# Polar metabolites and lipids in colon of sedentary adult male F344 rats (HILIC positive mode)

Male Fischer 344 rats aged six months were kept as sedentary controls alongside animals given eight weeks of progressive treadmill endurance training, spending 15 minutes a day, five days a week, on a treadmill that did not move. Their colon was collected, pulverized and extracted with an acidified organic solvent mixture. The extracts were profiled by untargeted hydrophilic interaction liquid chromatography coupled to mass spectrometry in positive ion mode.

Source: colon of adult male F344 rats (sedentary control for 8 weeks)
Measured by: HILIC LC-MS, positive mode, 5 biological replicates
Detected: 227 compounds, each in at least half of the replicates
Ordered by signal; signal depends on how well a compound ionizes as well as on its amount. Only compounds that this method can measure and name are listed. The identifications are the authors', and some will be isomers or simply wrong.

Phosphocholine; Leucine; Valine; Isoleucine; Phenylalanine; CAR 2:0; PC 36:2; Glycerophosphocholine; Asparagine; Creatine; CAR 4:0; SM 34:1;O2; Tryptophan; beta-Alanine; Carnitine; LPC 16:0; Tyrosine.
PE P-38:5; Betaine; Taurine; Nicotinamide; PE P-36:5; PC 30:0; PC O-36:5; Choline; PE 38:4; Adenosine; Pantothenic acid; Thiamine; Glutamine; PE P-38:6; Inosine; SM with a 18:0 acyl chain; PE 34:0.
SDMA; Glutathione; LPC 18:0; SM 40:1;O2; PC 34:3; ADMA; PC 32:2; PE 36:4; GABA; PE 36:2; CAR 3:0; PC O-38:6; SM 34:2;O2; SM with a 18:1 acyl chain; LPE 18:0; PE P-40:7; PE P-38:7.
Proline; Histamine; CAR 16:0; Acetylcholine; PE 34:2; CAR 5:0; PE P-34:2; Gamma-butyrobetaine; PC O-34:3; Biliverdin; Arginine; Biotin; LPE 16:0; 1-Methylnicotinamide; Cytidine; PC 34:4; CAR 4:0;OH.
SM 38:1;O2; PE P-36:3; CAR 18:0; Lysine; Creatinine; PE P-34:3; PE 38:6; CAR 18:1; LPC 18:1; LPC 18:2; PC P-38:7; Guanosine; Cer 18:1;O2/16:0; N1-Acetylspermidine; Cer 18:1;O2/24:1; Urocanic acid; PE 40:6.
Pseudouridine; Xanthine; Glutamic acid; LPE 18:1; Phytosphingosine; Serotonin; Proline betaine; CAR 18:2; 5'-Methylthioadenosine; Alanine; LPC 14:0; N1-Acetylspermine; Methionine sulfoxide; Sphingosine; Deoxycytidine; Histidine; LPE 20:0.
Imidazolepropionic acid; Hydroxyproline; CAR 14:0; CAR 3:0;DC; LPC 18:3; Glutamyl-lysine; Trigonelline; N-Methylproline; N6,N6,N6-Trimethyllysine; 4-Pyridoxic acid; Homocysteine; N2,N2-Dimethylguanosine; Methylimidazoleacetic acid; LPC 16:1; LPE 20:4; Pantothenol; Citrulline.
CAR 6:0; Sphinganine; LPC P-18:1; LPC 20:4; Methionine; 3-Methylhistidine; Urobilin; CAR 20:0; Hypotaurine; CAR 20:4; LPC 24:0; S-Adenosylmethionine; LPC 20:3; CAR 7:0; SM with a 14:0 acyl chain; LPE 18:3; 2'-O-Methyladenosine.
3-Guanidinopropionic acid; CAR 8:0; CAR 14:1; 5-Methylcytidine; Linoleoyl ethanolamide; Aspartic acid; S-Methylcysteine S-oxide; LPE 18:2; Glycine; LPC 20:1; CAR 12:0; DG 34:1; Threonine; NMMA; Pipecolic acid; Putrescine; N-Acetylornithine.
Anserine; CAR 10:0; S-Adenosylhomocysteine; Ornithine; PS P-36:2; N-Acetylleucine; Allantoin; Serine; LPC 22:6; Dimethylglycine; N-Acetylgalactosamine; Uric acid; 5-Methylcytosine; LPC 22:4; Xanthosine; LPC P-16:1; N6-Acetyllysine.
CAR 14:2; Arachidoyl ethanolamide; Imidazoleacetic acid; N-Acetylmethionine; N4-Acetylcytidine; CAR 16:0;OH; C-Glycosyltryptophan; CAR 18:1;OH; N1-Methyl-2-pyridone-5-carboxamide; Nicotinic acid; N-Carbamoyl-beta-alanine; Ectoine; CAR 5:1; 7-Methylguanine; Biopterin; Glycocholic acid: detected in 4 of 5; 1-Methyladenosine.
N-Acetylaspartic acid; Cystine; Kynurenic acid; Guanidoacetic acid; N-Acetylglutamine; CAR 12:1; LPE 22:6: detected in 3 of 5; Hippuric acid; N-Acetylputrescine; 4-Guanidinobutanoic acid; N-Lauroylglycine; N-alpha-Acetylarginine; N6-Methyllysine; Tyramine; Leu-Gly; N-Acetylhistamine; Pyridoxamine.
CAR DC 3:0;Me; Tryptamine; 1-Methylguanosine; Myristoleic acid; N-Acetylalanine; Homoarginine; Carnosine; 5-Hydroxytryptophol; N6,N6-Dimethyllysine; 1-Methylhistamine; Acisoga; N-Acetylserotonin; Ala-Ala; Methylguanidine; Phenylacetylglycine; N1,N12-Diacetylspermine; Pterin.
CAR 26:0; Deoxyadenosine; N-Acetyltryptophan; Cadaverine; 3-Methoxytyramine; Agmatine.

The top of the list is led by phosphocholine, leucine, valine, isoleucine and phenylalanine, with acetylcarnitine, butyrylcarnitine, creatine and membrane phospholipids close behind. Because the detector response differs greatly between compounds, these intensities should not be read as relative amounts across different metabolites. Microbially derived compounds such as imidazolepropionic acid and urobilin appear, as expected for colon.